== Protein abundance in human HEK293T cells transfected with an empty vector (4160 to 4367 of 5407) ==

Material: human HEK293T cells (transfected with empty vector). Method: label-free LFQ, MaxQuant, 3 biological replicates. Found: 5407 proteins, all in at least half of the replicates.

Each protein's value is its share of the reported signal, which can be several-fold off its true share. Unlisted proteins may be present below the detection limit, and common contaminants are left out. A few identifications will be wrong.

4160. Zinc finger CCCH domain-containing protein 8 (ZC3H8) [Q8N5P1]  23 ppm, seen in 2 of 3
4161. TBC1 domain family member 24 (TBC1D24) [Q9ULP9]  23 ppm
4162. Sideroflexin-4 (SFXN4) [Q6P4A7]  23 ppm
4163. F-box only protein 30 (FBXO30) [Q8TB52]  23 ppm
4164. Tripartite motif-containing protein 26 (TRIM26) [Q12899]  23 ppm
4165. Mitochondrial import receptor subunit TOM5 homolog (TOMM5) [Q8N4H5]  23 ppm, seen in 2 of 3
4166. Tyrosine-protein kinase Lyn (LYN) [P07948]  23 ppm
4167. 3-phosphoinositide-dependent protein kinase 1 (PDPK1/PDPK2P) [O15530]  23 ppm
4168. Tyrosyl-DNA phosphodiesterase 1 (TDP1) [Q9NUW8]  23 ppm
4169. Lysophospholipase D GDPD1 (GDPD1) [Q8N9F7]  23 ppm
4170. Man(5)GlcNAc(2)-PP-dolichol translocation protein RFT1 (RFT1) [Q96AA3]  23 ppm
4171. Protein DENND6A (DENND6A) [Q8IWF6]  23 ppm
4172. Phosphatidylinositol 3-kinase catalytic subunit type 3 (PIK3C3) [Q8NEB9]  23 ppm
4173. Mediator of RNA polymerase II transcription subunit 17 (MED17) [Q9NVC6]  23 ppm
4174. Cullin-4A (CUL4A) [Q13619]  23 ppm
4175. Sphingolipid delta(4)-desaturase DES1 (DEGS1) [O15121]  23 ppm
4176. Rab GTPase-binding effector protein 2 (RABEP2) [Q9H5N1]  23 ppm
4177. Fibronectin type-III domain-containing protein 3A (FNDC3A) [Q9Y2H6]  23 ppm
4178. DENN domain-containing protein 10 (DENND10/DENND10P1) [Q8TCE6]  23 ppm
4179. Golgi SNAP receptor complex member 1 (GOSR1) [O95249]  23 ppm
4180. Neuronal calcium sensor 1 (NCS1) [P62166]  23 ppm
4181. Gamma-soluble NSF attachment protein (NAPG) [Q99747]  23 ppm
4182. Anoctamin-6 (ANO6) [Q4KMQ2]  23 ppm
4183. Focadhesin (FOCAD) [Q5VW36]  23 ppm
4184. ATP-binding cassette sub-family C member 4 (ABCC4) [O15439]  23 ppm
4185. 1-phosphatidylinositol 4,5-bisphosphate phosphodiesterase beta-3 (PLCB3) [Q01970]  23 ppm
4186. Phosphorylase b kinase gamma catalytic chain, liver/testis isoform (PHKG2) [P15735]  23 ppm
4187. RAC-alpha serine/threonine-protein kinase (AKT1) [P31749]  23 ppm
4188. 18S rRNA (guanine-N(7))-methyltransferase (BUD23) [O43709]  23 ppm
4189. Helicase ARIP4 (RAD54L2) [Q9Y4B4]  23 ppm
4190. Unconventional myosin-Ie (MYO1E) [Q12965]  23 ppm
4191. Caspase-2 (CASP2) [P42575]  23 ppm
4192. Sarcolemmal membrane-associated protein (SLMAP) [Q14BN4]  23 ppm
4193. Golgin subfamily A member 5 (GOLGA5) [Q8TBA6]  23 ppm
4194. Magnesium-dependent phosphatase 1 (MDP1) [Q86V88]  23 ppm
4195. Deoxyribonuclease TATDN3 (TATDN3) [Q17R31]  23 ppm
4196. DNA polymerase beta (POLB) [P06746]  23 ppm
4197. Integrator complex subunit 2 (INTS2) [Q9H0H0]  23 ppm
4198. Torsin-1A (TOR1A) [O14656]  23 ppm
4199. A-kinase anchor protein 13 (AKAP13) [Q12802]  23 ppm
4200. Histone-lysine N-methyltransferase 2A (KMT2A) [Q03164]  23 ppm
4201. Protein PML (PML) [P29590]  22 ppm
4202. Non-structural maintenance of chromosomes element 3 homolog (NSMCE3) [Q96MG7]  22 ppm
4203. Probable ATP-dependent RNA helicase DDX59 (DDX59) [Q5T1V6]  22 ppm
4204. TRAF2 and NCK-interacting protein kinase (TNIK) [Q9UKE5]  22 ppm
4205. Protein MIS12 homolog (MIS12) [Q9H081]  22 ppm
4206. mRNA-decapping enzyme 1B (DCP1B) [Q8IZD4]  22 ppm
4207. RING-type E3 ubiquitin-protein ligase PPIL2 (PPIL2) [Q13356]  22 ppm
4208. N-sulphoglucosamine sulphohydrolase (SGSH) [P51688]  22 ppm
4209. Biogenesis of lysosome-related organelles complex 1 subunit 2 (BLOC1S2) [Q6QNY1]  22 ppm, seen in 2 of 3
4210. Secernin-2 (SCRN2) [Q96FV2]  22 ppm
4211. C2 domain-containing protein 5 (C2CD5) [Q86YS7]  22 ppm
4212. N-acetylgalactosaminyltransferase 7 (GALNT7) [Q86SF2]  22 ppm
4213. Alpha-1,2-mannosyltransferase ALG9 (ALG9) [Q9H6U8]  22 ppm
4214. Disintegrin and metalloproteinase domain-containing protein 10 (ADAM10) [O14672]  22 ppm
4215. Transcriptional regulator Kaiso (ZBTB33) [Q86T24]  22 ppm
4216. Chromodomain-helicase-DNA-binding protein 3 (CHD3) [Q12873]  22 ppm
4217. G2 and S phase-expressed protein 1 (GTSE1) [Q9NYZ3]  22 ppm
4218. Mediator of RNA polymerase II transcription subunit 22 (MED22) [Q15528]  22 ppm
4219. Transcription initiation factor TFIID subunit 2 (TAF2) [Q6P1X5]  22 ppm
4220. DNA-binding protein REPIN1 (REPIN1) [Q9BWE0]  22 ppm
4221. Lactadherin (MFGE8) [Q08431]  22 ppm
4222. Tudor-interacting repair regulator protein (NUDT16L1) [Q9BRJ7]  22 ppm
4223. Thiamine transporter 1 (SLC19A2) [O60779]  22 ppm
4224. UPF0598 protein C8orf82 (C8orf82) [Q6P1X6]  22 ppm
4225. Echinoderm microtubule-associated protein-like 2 (EML2) [O95834]  22 ppm
4226. 45 kDa calcium-binding protein (SDF4) [Q9BRK5]  22 ppm
4227. Nucleolar protein 8 (NOL8) [Q76FK4]  22 ppm
4228. 3-ketodihydrosphingosine reductase (KDSR) [Q06136]  22 ppm
4229. Target of rapamycin complex subunit LST8 (MLST8) [Q9BVC4]  22 ppm
4230. Zinc finger protein 573 (ZNF573/ZNF891) [Q86YE8]  22 ppm, seen in 2 of 3
4231. Protein TANC1 (TANC1) [Q9C0D5]  22 ppm
4232. Terminal uridylyltransferase 7 (TUT7) [Q5VYS8]  22 ppm
4233. Ubiquinone biosynthesis O-methyltransferase, mitochondrial (COQ3) [Q9NZJ6]  22 ppm
4234. TNF receptor-associated factor 6 (TRAF6) [Q9Y4K3]  22 ppm
4235. WD repeat-containing protein 7 (WDR7) [Q9Y4E6]  22 ppm
4236. GPI-anchor transamidase component PIGS (PIGS) [Q96S52]  22 ppm
4237. ADP-ribosylation factor-like protein 15 (ARL15) [Q9NXU5]  22 ppm
4238. 5'(3')-deoxyribonucleotidase, cytosolic type (NT5C) [Q8TCD5]  22 ppm
4239. NAD(+) hydrolase SARM1 (SARM1) [Q6SZW1]  22 ppm
4240. C-myc promoter-binding protein (DENND4A) [Q7Z401]  22 ppm
4241. Leucyl-cystinyl aminopeptidase (LNPEP) [Q9UIQ6]  22 ppm
4242. Protein lin-7 homolog A (LIN7A) [O14910]  22 ppm
4243. Lysine-specific demethylase 5C (KDM5C) [P41229]  22 ppm
4244. Phospholipid scramblase 1 (PLSCR1) [O15162]  22 ppm
4245. Growth factor receptor-bound protein 10 (GRB10) [Q13322]  22 ppm
4246. 2-oxoglutarate and iron-dependent oxygenase domain-containing protein 3 (OGFOD3) [Q6PK18]  22 ppm
4247. Cytosolic 5'-nucleotidase 3A (NT5C3A) [Q9H0P0]  22 ppm
4248. Upstream-binding protein 1 (UBP1) [Q9NZI7]  22 ppm
4249. Ubiquitin carboxyl-terminal hydrolase 36 (USP36) [Q9P275]  22 ppm
4250. Melanoma-associated antigen D1 (MAGED1) [Q9Y5V3]  22 ppm
4251. COMM domain-containing protein 10 (COMMD10) [Q9Y6G5]  22 ppm
4252. Cytoplasmic dynein 2 light intermediate chain 1 (DYNC2LI1) [Q8TCX1]  22 ppm
4253. TBC1 domain family member 13 (TBC1D13) [Q9NVG8]  21 ppm
4254. Proteasome assembly chaperone 4 (PSMG4) [Q5JS54]  21 ppm, seen in 2 of 3
4255. Alpha-1,3/1,6-mannosyltransferase ALG2 (ALG2) [Q9H553]  21 ppm
4256. FAST kinase domain-containing protein 5, mitochondrial (FASTKD5) [Q7L8L6]  21 ppm
4257. Nuclease EXOG, mitochondrial (EXOG) [Q9Y2C4]  21 ppm
4258. Protein PALS1 (PALS1) [Q8N3R9]  21 ppm
4259. DNA damage-binding protein 2 (DDB2) [Q92466]  21 ppm
4260. HEAT repeat-containing protein 6 (HEATR6) [Q6AI08]  21 ppm
4261. Mitochondrial amidoxime reducing component 2 (MTARC2) [Q969Z3]  21 ppm
4262. Lysine-specific demethylase 2A (KDM2A) [Q9Y2K7]  21 ppm
4263. Paladin (PALD1) [Q9ULE6]  21 ppm
4264. Uncharacterized protein FLJ45252 (Q6ZSR9)  21 ppm
4265. Cell cycle checkpoint protein RAD1 (RAD1) [O60671]  21 ppm
4266. Katanin p60 ATPase-containing subunit A1 (KATNA1) [O75449]  21 ppm
4267. Histone lysine demethylase PHF8 (PHF8) [Q9UPP1]  21 ppm
4268. Coiled-coil domain-containing protein 28A (CCDC28A) [Q8IWP9]  21 ppm
4269. WASH complex subunit 4 (WASHC4) [Q2M389]  21 ppm
4270. Thioredoxin-related transmembrane protein 2 (TMX2) [Q9Y320]  21 ppm
4271. Rap guanine nucleotide exchange factor 6 (RAPGEF6) [Q8TEU7]  21 ppm
4272. Trafficking protein particle complex subunit 11 (TRAPPC11) [Q7Z392]  21 ppm
4273. Echinoderm microtubule-associated protein-like 1 (EML1) [O00423]  21 ppm
4274. Centromere protein K (CENPK) [Q9BS16]  21 ppm
4275. Cell division cycle protein 20 homolog (CDC20) [Q12834]  21 ppm
4276. Transmembrane protein 201 (TMEM201) [Q5SNT2]  21 ppm
4277. Transcriptional adapter 3 (TADA3) [O75528]  21 ppm
4278. Nucleus accumbens-associated protein 1 (NACC1) [Q96RE7]  21 ppm
4279. UAP56-interacting factor (FYTTD1) [Q96QD9]  21 ppm
4280. Phospholipase DDHD1 (DDHD1) [Q8NEL9]  21 ppm
4281. Tyrosine-protein phosphatase non-receptor type 9 (PTPN9) [P43378]  21 ppm
4282. Vacuolar protein sorting-associated protein 37A (VPS37A) [Q8NEZ2]  21 ppm
4283. Eukaryotic translation initiation factor 4E transporter (EIF4ENIF1) [Q9NRA8]  21 ppm
4284. Selenide, water dikinase 2 (SEPHS2) [Q99611]  21 ppm
4285. WD repeat domain phosphoinositide-interacting protein 3 (WDR45B) [Q5MNZ6]  21 ppm
4286. Transcription elongation factor, mitochondrial (TEFM) [Q96QE5]  21 ppm
4287. Nipped-B-like protein (NIPBL) [Q6KC79]  21 ppm
4288. Zinc finger protein 830 (ZNF830) [Q96NB3]  21 ppm
4289. Tetratricopeptide repeat protein 28 (TTC28) [Q96AY4]  21 ppm
4290. Acyl-CoA-binding domain-containing protein 5 (ACBD5) [Q5T8D3]  21 ppm
4291. PDZ domain-containing protein 8 (PDZD8) [Q8NEN9]  21 ppm
4292. Importin-13 (IPO13) [O94829]  21 ppm
4293. Gigaxonin (GAN) [Q9H2C0]  21 ppm
4294. YY1-associated factor 2 (YAF2) [Q8IY57]  21 ppm
4295. Pumilio homolog 2 (PUM2) [Q8TB72]  21 ppm
4296. V-type proton ATPase subunit S1 (ATP6AP1) [Q15904]  21 ppm
4297. Zinc finger MYM-type protein 3 (ZMYM3) [Q14202]  21 ppm
4298. Uncharacterized protein CXorf38 (CXorf38) [Q8TB03]  21 ppm
4299. Zinc finger protein 512B (ZNF512B) [Q96KM6]  21 ppm
4300. RNA-binding protein 7 (RBM7) [Q9Y580]  21 ppm
4301. Testis-specific Y-encoded-like protein 1 (TSPYL1) [Q9H0U9]  21 ppm, seen in 2 of 3
4302. Myomegalin (PDE4DIP) [Q5VU43]  21 ppm
4303. Ferredoxin-2, mitochondrial (FDX2) [Q6P4F2]  21 ppm
4304. Deoxyhypusine synthase (DHPS) [P49366]  21 ppm
4305. E3 SUMO-protein ligase PIAS1 (PIAS1) [O75925]  21 ppm
4306. Integrator complex subunit 5 (INTS5) [Q6P9B9]  21 ppm
4307. TIMELESS-interacting protein (TIPIN) [Q9BVW5]  21 ppm
4308. Glutaredoxin-1 (GLRX) [P35754]  21 ppm
4309. Phosphatidylinositol 5-phosphate 4-kinase type-2 beta (PIP4K2B) [P78356]  21 ppm
4310. Cyanocobalamin reductase / alkylcobalamin dealkylase (MMACHC) [Q9Y4U1]  21 ppm
4311. Sorting nexin-18 (SNX18) [Q96RF0]  21 ppm
4312. Tubulin epsilon chain (TUBE1) [Q9UJT0]  21 ppm
4313. Protein HIRA (HIRA) [P54198]  21 ppm
4314. Zinc finger matrin-type protein 2 (ZMAT2) [Q96NC0]  21 ppm
4315. Heat shock factor protein 1 (HSF1) [Q00613]  21 ppm
4316. CTTNBP2 N-terminal-like protein (CTTNBP2NL) [Q9P2B4]  21 ppm
4317. Zinc finger CCHC domain-containing protein 9 (ZCCHC9) [Q8N567]  21 ppm
4318. Persulfide dioxygenase ETHE1, mitochondrial (ETHE1) [O95571]  21 ppm
4319. Mediator of RNA polymerase II transcription subunit 27 (MED27) [Q6P2C8]  21 ppm
4320. F-BAR domain only protein 2 (FCHO2) [Q0JRZ9]  20 ppm
4321. Vacuolar protein sorting-associated protein 51 homolog (VPS51) [Q9UID3]  20 ppm
4322. M-phase-specific PLK1-interacting protein (MPLKIP) [Q8TAP9]  20 ppm
4323. Ras-related protein Rap-2c (RAP2C) [Q9Y3L5]  20 ppm
4324. Pre-mRNA-splicing factor SLU7 (SLU7) [O95391]  20 ppm
4325. NFATC2-interacting protein (NFATC2IP) [Q8NCF5]  20 ppm
4326. Golgi-associated plant pathogenesis-related protein 1 (GLIPR2) [Q9H4G4]  20 ppm
4327. Sulfhydryl oxidase 2 (QSOX2) [Q6ZRP7]  20 ppm
4328. 40-kDa huntingtin-associated protein (F8A1) [P23610]  20 ppm
4329. Peroxisomal bifunctional enzyme (EHHADH) [Q08426]  20 ppm
4330. Vacuolar protein sorting-associated protein 53 homolog (VPS53) [Q5VIR6]  20 ppm
4331. Uridine-cytidine kinase-like 1 (UCKL1) [Q9NWZ5]  20 ppm
4332. EH domain-binding protein 1 (EHBP1) [Q8NDI1]  20 ppm
4333. Metastasis-associated protein MTA3 (MTA3) [Q9BTC8]  20 ppm
4334. Ubiquitin carboxyl-terminal hydrolase 16 (USP16) [Q9Y5T5]  20 ppm
4335. Malonate--CoA ligase ACSF3, mitochondrial (ACSF3) [Q4G176]  20 ppm
4336. Telomerase Cajal body protein 1 (WRAP53) [Q9BUR4]  20 ppm
4337. Acidic fibroblast growth factor intracellular-binding protein (FIBP) [O43427]  20 ppm
4338. Serum response factor-binding protein 1 (SRFBP1) [Q8NEF9]  20 ppm
4339. Lysosomal acid lipase/cholesteryl ester hydrolase (LIPA) [P38571]  20 ppm
4340. Ankyrin-2 (ANK2) [Q01484]  20 ppm
4341. Snurportin-1 (SNUPN) [O95149]  20 ppm
4342. WD repeat-containing protein 13 (WDR13) [Q9H1Z4]  20 ppm
4343. Disks large-associated protein 4 (DLGAP4) [Q9Y2H0]  20 ppm, seen in 2 of 3
4344. Mitotic-spindle organizing protein 2B (MZT2B/MZT2A) [Q6NZ67]  20 ppm
4345. ARF GTPase-activating protein GIT2 (GIT2) [Q14161]  20 ppm
4346. Histone-lysine N-methyltransferase EHMT1 (EHMT1) [Q9H9B1]  20 ppm
4347. Iron-sulfur cluster assembly 2 homolog, mitochondrial (ISCA2) [Q86U28]  20 ppm
4348. Protein NEDD1 (NEDD1) [Q8NHV4]  20 ppm
4349. DBH-like monooxygenase protein 1 (MOXD1) [Q6UVY6]  20 ppm
4350. Calcineurin subunit B type 1 (PPP3R1) [P63098]  20 ppm
4351. BRCA1-associated protein (BRAP) [Q7Z569]  20 ppm
4352. Microsomal glutathione S-transferase 2 (MGST2) [Q99735]  20 ppm, seen in 2 of 3
4353. Inositol polyphosphate-4-phosphatase type I A (INPP4A) [Q96PE3]  20 ppm
4354. Epsin-2 (EPN2) [O95208]  20 ppm
4355. Cyclin-L1 (CCNL1) [Q9UK58]  20 ppm
4356. RNA polymerase II subunit A C-terminal domain phosphatase (CTDP1) [Q9Y5B0]  20 ppm
4357. Inositol hexakisphosphate kinase 1 (IP6K1) [Q92551]  20 ppm
4358. HMG domain-containing protein 4 (HMGXB4) [Q9UGU5]  20 ppm
4359. Dihydroorotate dehydrogenase (quinone), mitochondrial (DHODH) [Q02127]  20 ppm
4360. Golgi membrane protein 1 (GOLM1) [Q8NBJ4]  20 ppm, seen in 2 of 3
4361. Multiple PDZ domain protein (MPDZ) [O75970]  20 ppm
4362. Trinucleotide repeat-containing gene 6B protein (TNRC6B) [Q9UPQ9]  20 ppm
4363. Junctional adhesion molecule A (F11R) [Q9Y624]  20 ppm
4364. HEAT repeat-containing protein 5A (HEATR5A) [Q86XA9]  20 ppm
4365. Required for meiotic nuclear division protein 1 homolog (RMND1) [Q9NWS8]  20 ppm
4366. Alpha-1,6-mannosyl-glycoprotein 2-beta-N-acetylglucosaminyltransferase (MGAT2) [Q10469]  20 ppm
4367. Ankyrin repeat domain-containing protein 54 (ANKRD54) [Q6NXT1]  20 ppm